**Gallus gallus LIAS Lipoyl synthase, mitochondrial**

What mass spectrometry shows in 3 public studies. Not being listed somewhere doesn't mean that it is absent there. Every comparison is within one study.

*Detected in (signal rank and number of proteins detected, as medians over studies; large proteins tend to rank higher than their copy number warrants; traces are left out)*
  DT40 cells; no. 2900 of 4100 (1 study)
  midbrain; no. 3600 of 5800 (1 study)
  liver; no. 3700 of 5300 (1 study)